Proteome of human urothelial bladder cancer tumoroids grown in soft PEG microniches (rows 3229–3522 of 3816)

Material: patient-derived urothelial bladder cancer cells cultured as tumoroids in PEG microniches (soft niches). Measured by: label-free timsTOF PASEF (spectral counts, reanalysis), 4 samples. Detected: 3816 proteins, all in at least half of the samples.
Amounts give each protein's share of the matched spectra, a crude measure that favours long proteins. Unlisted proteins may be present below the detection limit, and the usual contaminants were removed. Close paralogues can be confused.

Large ribosomal subunit protein bL20m (MRPL20); 37 ppm
FAD-linked sulfhydryl oxidase ALR (GFER); 37 ppm
Splicing factor, arginine/serine-rich 19 (SCAF1); 37 ppm
RNA polymerase-associated protein LEO1 (LEO1); 37 ppm
Myeloid leukemia factor 2 (MLF2); 37 ppm
Nuclear pore complex protein Nup88 (NUP88); 37 ppm
PCI domain-containing protein 2 (PCID2); 37 ppm
Integrator complex subunit 1 (INTS1); 37 ppm, found in 3 of 4
DENN domain-containing protein 4C (DENND4C); 37 ppm
Mortality factor 4-like protein 2 (MORF4L2); 37 ppm
Guanylate-binding protein 2 (GBP2); 37 ppm, found in 3 of 4
E3 ubiquitin-protein ligase PPP1R11 (PPP1R11); 37 ppm
Lysosomal Pro-X carboxypeptidase (PRCP); 37 ppm
Zinc finger Ran-binding domain-containing protein 2 (ZRANB2); 37 ppm
Histone deacetylase complex subunit SAP130 (SAP130); 37 ppm
Ubiquitin carboxyl-terminal hydrolase 22 (USP22); 37 ppm
Pre-mRNA-splicing factor ISY1 homolog (ISY1); 37 ppm
V-type proton ATPase 116 kDa subunit a 3 (TCIRG1); 37 ppm, found in 3 of 4
E3 ISG15--protein ligase HERC5 (HERC5); 37 ppm
Protein FAM210A (FAM210A); 37 ppm
Normal mucosa of esophagus-specific gene 1 protein (NMES1); 37 ppm
Nucleolar protein 9 (NOP9); 37 ppm, found in 3 of 4
3-phosphoinositide-dependent protein kinase 1 (PDPK1); 37 ppm
DNA polymerase alpha catalytic subunit (POLA1); 37 ppm
Complex I intermediate-associated protein 30, mitochondrial (NDUFAF1); 37 ppm, found in 3 of 4
DNA polymerase delta subunit 3 (POLD3); 37 ppm, found in 3 of 4
Biorientation of chromosomes in cell division protein 1-like 1 (BOD1L1); 37 ppm, found in 3 of 4
Translation initiation factor eIF2 assembly protein (CDC123); 37 ppm, found in 3 of 4
Matrix metalloproteinase-14 (MMP14); 37 ppm
Galectin-8 (LGALS8); 37 ppm
Phosphatidylserine synthase 1 (PTDSS1); 37 ppm
RNA-binding protein 33 (RBM33); 37 ppm, found in 3 of 4
Vacuolar protein-sorting-associated protein 36 (VPS36); 37 ppm
Mitogen-activated protein kinase 8 (MAPK8); 37 ppm, found in 3 of 4
Mitochondrial potassium channel (CCDC51); 37 ppm
DNA primase large subunit (PRIM2); 37 ppm, found in 3 of 4
Protein TANC2 (TANC2); 37 ppm, found in 3 of 4
TRAF-type zinc finger domain-containing protein 1 (TRAFD1); 37 ppm
DDB1- and CUL4-associated factor 8 (DCAF8); 37 ppm, found in 3 of 4
Protein CutA (CUTA); 37 ppm
Small ribosomal subunit protein uS12 (RPS23); 37 ppm
Diacylglycerol kinase epsilon (DGKE); 37 ppm
Kinase D-interacting substrate of 220 kDa (KIDINS220); 37 ppm
Beta-2-syntrophin (SNTB2); 37 ppm
Protein C-mannosyl-transferase DPY19L1 (DPY19L1); 37 ppm
TELO2-interacting protein 1 homolog (TTI1); 37 ppm
Protein FAM83B (FAM83B); 37 ppm
Cation-dependent mannose-6-phosphate receptor (M6PR); 37 ppm
Caspase-6 (CASP6); 37 ppm
Tetratricopeptide repeat protein 4 (TTC4); 37 ppm
Activating signal cointegrator 1 complex subunit 1 (ASCC1); 37 ppm
Corrinoid adenosyltransferase MMAB (MMAB); 37 ppm
Vesicle-trafficking protein SEC22a (SEC22A); 37 ppm
Thioredoxin-related transmembrane protein 4 (TMX4); 37 ppm
High mobility group protein HMGI-C (HMGA2); 37 ppm
Presenilin-1 (PSEN1); 37 ppm, found in 3 of 4
Tripartite motif-containing protein 26 (TRIM26); 37 ppm, found in 3 of 4
Glutamate--cysteine ligase regulatory subunit (GCLM); 37 ppm
Amyloid beta precursor like protein 2 (APLP2); 37 ppm
Testis-specific Y-encoded-like protein 5 (TSPYL5); 37 ppm
Adenosine 5'-monophosphoramidase HINT3 (HINT3); 37 ppm
Haloacid dehalogenase-like hydrolase domain-containing protein 2 (HDHD2); 37 ppm
Phosphatidylinositol 4-kinase alpha (PI4KA); 37 ppm, found in 2 of 4
Polycomb protein EED (EED); 37 ppm, found in 2 of 4
Actin-related protein 5 (ACTR5); 37 ppm, found in 2 of 4
Trafficking protein particle complex subunit 10 (TRAPPC10); 37 ppm, found in 2 of 4
V-type proton ATPase subunit F (ATP6V1F); 37 ppm, found in 2 of 4
Ubiquitin-like protein 4A (UBL4A); 36 ppm, found in 3 of 4
Mediator of RNA polymerase II transcription subunit 15 (MED15); 36 ppm, found in 3 of 4
Golgi integral membrane protein 4 (GOLIM4); 36 ppm
E3 ubiquitin-protein ligase TRIM32 (TRIM32); 36 ppm, found in 3 of 4
Anaphase-promoting complex subunit 1 (ANAPC1); 36 ppm
rRNA-processing protein FCF1 homolog (FCF1); 36 ppm
SUN domain-containing protein 1 (SUN1); 36 ppm, found in 3 of 4
Mitochondrial ribosome-associated GTPase 1 (MTG1); 36 ppm, found in 3 of 4
Complement C4-A (C4A); 36 ppm
Coiled-coil domain-containing protein 134 (CCDC134); 36 ppm
Nucleosome-remodeling factor subunit BPTF (BPTF); 36 ppm
Endothelial protein C receptor (PROCR); 36 ppm
Nucleoporin NUP42 (NUP42); 36 ppm
Splicing factor C9orf78 (C9orf78); 36 ppm
Pyridine nucleotide-disulfide oxidoreductase domain-containing protein 1 (PYROXD1); 36 ppm
Butyrophilin subfamily 3 member A1 (BTN3A1); 36 ppm, found in 3 of 4
NADH dehydrogenase [ubiquinone] 1 alpha subcomplex assembly factor 3 (NDUFAF3); 36 ppm, found in 3 of 4
Protein LRATD2 (LRATD2); 36 ppm, found in 3 of 4
Ubiquinone biosynthesis O-methyltransferase, mitochondrial (COQ3); 36 ppm
tRNA (guanine(6)-N(2))-methyltransferase THUMP3 (THUMPD3); 36 ppm
ATPase inhibitor, mitochondrial (ATP5IF1); 36 ppm, found in 3 of 4
Protein S100-A4 (S100A4); 36 ppm
NADH dehydrogenase [ubiquinone] 1 alpha subcomplex subunit 6 (NDUFA6); 36 ppm
Transcription factor Jun (JUN); 36 ppm, found in 3 of 4
Tensin-4 (TNS4); 36 ppm
G2/mitotic-specific cyclin-B1 (CCNB1); 36 ppm, found in 3 of 4
D-beta-hydroxybutyrate dehydrogenase, mitochondrial (BDH1); 36 ppm, found in 3 of 4
Ribonuclease P protein subunit p38 (RPP38); 36 ppm
Protein dpy-30 homolog (DPY30); 36 ppm
Exosome complex component RRP43 (EXOSC8); 36 ppm
Retinoic acid receptor RXR-alpha (RXRA); 36 ppm, found in 3 of 4
Kinesin-like protein KIFC1 (KIFC1); 36 ppm
Maspardin (SPG21); 36 ppm, found in 3 of 4
Ras GTPase-activating-like protein IQGAP3 (IQGAP3); 36 ppm
GTP-binding protein Rheb (RHEB); 36 ppm
Caspase recruitment domain-containing protein 6 (CARD6); 36 ppm
Peroxisomal biogenesis factor 3 (PEX3); 36 ppm
Iron-sulfur cluster transfer protein NUBPL (NUBPL); 36 ppm
Ribonuclease P protein subunit p29 (POP4); 36 ppm
Mediator of RNA polymerase II transcription subunit 4 (MED4); 36 ppm
Plasminogen activator inhibitor 2 (SERPINB2); 36 ppm, found in 3 of 4
Mitochondrial import inner membrane translocase subunit Tim10 (TIMM10); 36 ppm
Testis-expressed protein 264 (TEX264); 36 ppm, found in 3 of 4
Heat shock 70 kDa protein 14 (HSPA14); 36 ppm, found in 3 of 4
Chromodomain-helicase-DNA-binding protein 8 (CHD8); 36 ppm, found in 3 of 4
Thyroid receptor-interacting protein 6 (TRIP6); 36 ppm, found in 3 of 4
Torsin-1B (TOR1B); 36 ppm, found in 3 of 4
DNA repair protein complementing XP-C cells (XPC); 36 ppm
Afadin (AFDN); 36 ppm
Golgi pH regulator A (GPR89A); 36 ppm, found in 3 of 4
Trafficking protein particle complex subunit 9 (TRAPPC9); 36 ppm, found in 3 of 4
Leukocyte surface antigen CD47 (CD47); 36 ppm
Peroxisomal biogenesis factor 19 (PEX19); 36 ppm
L-aminoadipate-semialdehyde dehydrogenase-phosphopantetheinyl transferase (AASDHPPT); 36 ppm
Growth/differentiation factor 15 (GDF15); 36 ppm, found in 3 of 4
RNA-binding protein 42 (RBM42); 36 ppm, found in 3 of 4
Choline transporter-like protein 1 (SLC44A1); 36 ppm
TBC1 domain family member 15 (TBC1D15); 36 ppm
Cysteine protease ATG4B (ATG4B); 36 ppm
Testis-specific Y-encoded-like protein 1 (TSPYL1); 36 ppm
Phosphatidylserine synthase 2 (PTDSS2); 36 ppm
Alpha-1,2-mannosyltransferase ALG9 (ALG9); 36 ppm
Tubulointerstitial nephritis antigen-like (TINAGL1); 36 ppm
GPI ethanolamine phosphate transferase 3, catalytic subunit (PIGO); 36 ppm
Charged multivesicular body protein 6 (CHMP6); 36 ppm
Proline-rich protein PRCC (PRCC); 36 ppm
Broad substrate specificity ATP-binding cassette transporter ABCG2 (ABCG2); 36 ppm
Leucine-rich repeat-containing protein 1 (LRRC1); 36 ppm, found in 3 of 4
Desmocollin-2 (DSC2); 36 ppm, found in 3 of 4
Synaptojanin-2 (SYNJ2); 36 ppm, found in 3 of 4
Protein phosphatase 1 regulatory subunit 14B (PPP1R14B); 36 ppm, found in 3 of 4
Protein Smaug homolog 2 (SAMD4B); 36 ppm
Putative DENN domain-containing protein 10 B (DENND10P1); 36 ppm
Signal-induced proliferation-associated 1-like protein 1 (SIPA1L1); 36 ppm, found in 3 of 4
Sulfhydryl oxidase 2 (QSOX2); 36 ppm
High mobility group nucleosome-binding domain-containing protein 3 (HMGN3); 36 ppm
Protein SCO1 homolog, mitochondrial (SCO1); 36 ppm
Integrin-linked kinase-associated serine/threonine phosphatase 2C (ILKAP); 36 ppm
Wolframin (WFS1); 36 ppm, found in 3 of 4
Tripartite motif-containing protein 5 (TRIM5); 36 ppm
Very long chain fatty acid elongase 1 (ELOVL1); 36 ppm
Translation machinery-associated protein 16 (TMA16); 36 ppm
Charged multivesicular body protein 7 (CHMP7); 36 ppm, found in 3 of 4
Acidic fibroblast growth factor intracellular-binding protein (FIBP); 36 ppm, found in 3 of 4
Tissue factor (F3); 36 ppm
Cytosolic iron-sulfur assembly component 2A (CIAO2A); 36 ppm
Grainyhead-like protein 2 homolog (GRHL2); 36 ppm
Eukaryotic translation initiation factor 4E-binding protein 1 (EIF4EBP1); 36 ppm
Signal-transducing adaptor protein 2 (STAP2); 36 ppm, found in 3 of 4
Protein Dr1 (DR1); 36 ppm
DNA-directed RNA polymerases I, II, and III subunit RPABC2 (POLR2F); 36 ppm, found in 3 of 4
E3 ubiquitin-protein ligase MARCHF5 (MARCHF5); 36 ppm
Small integral membrane protein 20 (SMIM20); 36 ppm
Calcium uptake protein 2, mitochondrial (MICU2); 36 ppm, found in 3 of 4
Histone-lysine N-methyltransferase SETD7 (SETD7); 36 ppm
ATP synthase F(1) complex subunit delta, mitochondrial (ATP5F1D); 36 ppm
Peptidylprolyl isomerase domain and WD repeat-containing protein 1 (PPWD1); 36 ppm, found in 3 of 4
AF4/FMR2 family member 4 (AFF4); 36 ppm, found in 3 of 4
MICOS complex subunit MIC27 (APOOL); 36 ppm, found in 3 of 4
Cytochrome c oxidase subunit 6A1, mitochondrial (COX6A1); 36 ppm
Small ribosomal subunit protein mS26 (MRPS26); 36 ppm, found in 3 of 4
NADH dehydrogenase [ubiquinone] 1 alpha subcomplex assembly factor 2 (NDUFAF2); 36 ppm, found in 3 of 4
Transmembrane protein 70, mitochondrial (TMEM70); 36 ppm
D-2-hydroxyglutarate dehydrogenase, mitochondrial (D2HGDH); 36 ppm
Phosphomevalonate kinase (PMVK); 36 ppm, found in 3 of 4
Ubiquitin-like-conjugating enzyme ATG3 (ATG3); 36 ppm
Regulator of G-protein signaling 10 (RGS10); 36 ppm
BET1 homolog (BET1); 36 ppm
Large ribosomal subunit protein mL55 (MRPL55); 36 ppm
Trophoblast glycoprotein (TPBG); 36 ppm
E3 ubiquitin-protein transferase MAEA (MAEA); 36 ppm
Creatine kinase U-type, mitochondrial (CKMT1A); 36 ppm
SWI/SNF-related matrix-associated actin-dependent regulator of chromatin subfamily A member 2 (SMARCA2); 36 ppm
RNA polymerase II subunit A C-terminal domain phosphatase (CTDP1); 36 ppm
Serine/threonine-protein phosphatase 4 regulatory subunit 1 (PPP4R1); 36 ppm
PDZ domain-containing protein 11 (PDZD11); 36 ppm, found in 3 of 4
Calcyphosin (CAPS); 36 ppm, found in 3 of 4
CKLF-like MARVEL transmembrane domain-containing protein 6 (CMTM6); 36 ppm
Apoptosis-associated speck-like protein containing a CARD (PYCARD); 36 ppm
Surfeit locus protein 6 (SURF6); 36 ppm
Histone chaperone ASF1A (ASF1A); 36 ppm
Methionine synthase reductase (MTRR); 36 ppm, found in 3 of 4
N-acetylgalactosamine-6-sulfatase (GALNS); 36 ppm, found in 3 of 4
1-acylglycerol-3-phosphate O-acyltransferase ABHD5 (ABHD5); 36 ppm
Iron-sulfur clusters transporter ABCB7, mitochondrial (ABCB7); 36 ppm
Protein S100-A12 (S100A12); 36 ppm
Runt-related transcription factor 2 (RUNX2); 36 ppm
Mucin-5AC (MUC5AC); 36 ppm
Ubiquitin-conjugating enzyme E2 D3 (UBE2D3); 36 ppm
Adenylyl cyclase-associated protein 2 (CAP2); 36 ppm
Protein FAM136A (FAM136A); 36 ppm, found in 3 of 4
Thymidine kinase, cytosolic (TK1); 36 ppm
Mitochondrial pyruvate carrier 2 (MPC2); 36 ppm
Tyrosyl-DNA phosphodiesterase 2 (TDP2); 36 ppm
Mitochondrial Rho GTPase 1 (RHOT1); 36 ppm
CAAX prenyl protease 2 (RCE1); 36 ppm
Exosome complex component RRP42 (EXOSC7); 36 ppm
Long-chain fatty acid transport protein 3 (SLC27A3); 36 ppm
Glycogen phosphorylase, muscle form (PYGM); 36 ppm
tRNA (guanine-N(7)-)-methyltransferase non-catalytic subunit WDR4 (WDR4); 36 ppm
DNA-directed RNA polymerases I and III subunit RPAC2 (POLR1D); 36 ppm
Short coiled-coil protein (SCOC); 36 ppm
Deaminated glutathione amidase (NIT1); 36 ppm, found in 3 of 4
Serine/threonine-protein kinase MRCK gamma (CDC42BPG); 36 ppm, found in 3 of 4
DnaJ homolog subfamily B member 2 (DNAJB2); 36 ppm, found in 3 of 4
Tax1-binding protein 3 (TAX1BP3); 36 ppm
Cysteine-rich tail protein 1 (CYSRT1); 36 ppm
Transmembrane protein 14C (TMEM14C); 36 ppm
Ataxin-3 (ATXN3); 36 ppm
Probable cysteine--tRNA ligase, mitochondrial (CARS2); 36 ppm
Ubiquitin-conjugating enzyme E2 variant 2 (UBE2V2); 36 ppm
Wings apart-like protein homolog (WAPL); 36 ppm
Selenoprotein S (SELENOS); 36 ppm, found in 3 of 4
Large ribosomal subunit protein bL34m (MRPL34); 36 ppm, found in 3 of 4
Tumor necrosis factor receptor superfamily member 10A (TNFRSF10A); 36 ppm, found in 3 of 4
Integrator complex subunit 6 (INTS6); 36 ppm
Ribosome biogenesis protein NSA2 homolog (NSA2); 36 ppm, found in 3 of 4
Calcium-binding protein 39-like (CAB39L); 36 ppm, found in 3 of 4
Prenylcysteine oxidase 1-like (PCYOX1L); 36 ppm, found in 3 of 4
Phosphorylated adapter RNA export protein (PHAX); 36 ppm
Actin-related protein 10 (ACTR10); 36 ppm
ADP-ribosylation factor-like protein 6-interacting protein 1 (ARL6IP1); 36 ppm
Ubiquitin carboxyl-terminal hydrolase 48 (USP48); 36 ppm, found in 3 of 4
TGF-beta-activated kinase 1 and MAP3K7-binding protein 1 (TAB1); 36 ppm, found in 3 of 4
Diphosphomevalonate decarboxylase (MVD); 36 ppm
NAD-dependent protein deacylase sirtuin-5, mitochondrial (SIRT5); 36 ppm, found in 3 of 4
NF-kappa-B inhibitor-interacting Ras-like protein 2 (NKIRAS2); 36 ppm
Protein YIF1A (YIF1A); 36 ppm
U6 snRNA-associated Sm-like protein LSm8 (LSM8); 36 ppm
Conserved oligomeric Golgi complex subunit 3 (COG3); 36 ppm
Protein YIPF4 (YIPF4); 36 ppm, found in 3 of 4
Negative elongation factor C/D (NELFCD); 36 ppm
Man(5)GlcNAc(2)-PP-dolichol translocation protein RFT1 (RFT1); 36 ppm, found in 3 of 4
Ataxin-7-like protein 3B (ATXN7L3B); 36 ppm, found in 3 of 4
DnaJ homolog subfamily C member 1 (DNAJC1); 36 ppm, found in 3 of 4
Peroxisomal carnitine O-octanoyltransferase (CROT); 36 ppm
PITH domain-containing protein 1 (PITHD1); 36 ppm
Protein phosphatase 1B (PPM1B); 36 ppm
Mitochondrial import inner membrane translocase subunit Tim23 (TIMM23); 36 ppm
Probable ribosome biogenesis protein RLP24 (RSL24D1); 36 ppm
Transmembrane protein 41A (TMEM41A); 36 ppm
RNA-binding protein Musashi homolog 2 (MSI2); 36 ppm, found in 3 of 4
Histone H2A type 2-B (H2AC21); 36 ppm
Armadillo repeat-containing protein 1 (ARMC1); 36 ppm
Programmed cell death protein 2-like (PDCD2L); 36 ppm
Thioredoxin domain-containing protein 17 (TXNDC17); 36 ppm
Nucleoporin p58/p45 (NUP58); 36 ppm, found in 3 of 4
Myelin protein zero-like protein 1 (MPZL1); 36 ppm, found in 3 of 4
HCLS1-associated protein X-1 (HAX1); 36 ppm
Gem-associated protein 6 (GEMIN6); 36 ppm, found in 3 of 4
Mitochondrial import inner membrane translocase subunit Tim9 (TIMM9); 36 ppm
Protein adenylyltransferase SelO, mitochondrial (SELENOO); 36 ppm, found in 3 of 4
Ribose-5-phosphate isomerase (RPIA); 36 ppm
DNA-directed RNA polymerase I subunit RPA34 (POLR1G); 36 ppm
Ras-related protein Rab-4A (RAB4A); 36 ppm
DNA repair protein XRCC4 (XRCC4); 36 ppm
Small ribosomal subunit protein bS1m (MRPS28); 36 ppm
Etoposide-induced protein 2.4 homolog (EI24); 36 ppm, found in 3 of 4
Regulator of microtubule dynamics protein 2 (RMDN2); 36 ppm, found in 3 of 4
RWD domain-containing protein 1 (RWDD1); 36 ppm
Palmitoyl-protein thioesterase 1 (PPT1); 36 ppm
Dipeptidyl peptidase 9 (DPP9); 36 ppm, found in 3 of 4
Disks large-associated protein 5 (DLGAP5); 36 ppm, found in 3 of 4
Epididymis-specific alpha-mannosidase (MAN2B2); 36 ppm
SWI/SNF-related matrix-associated actin-dependent regulator of chromatin subfamily A member 1 (SMARCA1); 36 ppm, found in 3 of 4
Transcription factor SOX-15 (SOX15); 36 ppm
GTPase KRas (KRAS); 36 ppm
DCN1-like protein 5 (DCUN1D5); 36 ppm, found in 3 of 4
Ribosomal RNA-processing protein 8 (RRP8); 36 ppm, found in 3 of 4
Something about silencing protein 10 (UTP3); 36 ppm, found in 3 of 4
F-box/LRR-repeat protein 18 (FBXL18); 36 ppm, found in 3 of 4
Palmitoyltransferase ZDHHC20 (ZDHHC20); 36 ppm
Cyclin-dependent kinase 5 (CDK5); 36 ppm, found in 3 of 4
Migration and invasion enhancer 1 (MIEN1); 36 ppm
Protein ENL (MLLT1); 36 ppm, found in 3 of 4
Protein-tyrosine kinase 6 (PTK6); 36 ppm, found in 3 of 4
Zinc finger protein 512B (ZNF512B); 36 ppm
Proton-coupled zinc antiporter SLC30A1 (SLC30A1); 36 ppm, found in 3 of 4
E3 ubiquitin-protein ligase RNF170 (RNF170); 36 ppm
UPF0449 protein C19orf25 (C19orf25); 36 ppm, found in 3 of 4
Coiled-coil domain-containing protein 12 (CCDC12); 36 ppm
N-alpha-acetyltransferase 35, NatC auxiliary subunit (NAA35); 36 ppm, found in 3 of 4
5'-3' exonuclease PLD3 (PLD3); 36 ppm, found in 3 of 4
Mitochondrial intermediate peptidase (MIPEP); 36 ppm
ATP synthase F(0) complex subunit 8 (MT-ATP8); 36 ppm
Inosine-5'-monophosphate dehydrogenase 1 (IMPDH1); 36 ppm, found in 3 of 4
Cilia- and flagella-associated protein 298 (CFAP298); 36 ppm